# BCAM1292 Glutathione import ATP-binding protein GsiA, Burkholderia cenocepacia

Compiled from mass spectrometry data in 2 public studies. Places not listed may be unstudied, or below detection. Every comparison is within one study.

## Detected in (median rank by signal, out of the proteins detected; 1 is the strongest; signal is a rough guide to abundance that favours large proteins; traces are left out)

* cultured cells — no. 950 of 2200 (2 studies, 880 to 1000)

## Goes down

* OGC deletion vs wild type — Burkholderia cenocepacia K56-2 whole cells grown in LB — 1.5× (n=5)
* pglL and OGC double deletion vs wild type — Burkholderia cenocepacia K56-2 whole cells grown in LB — 1.6× (n=5)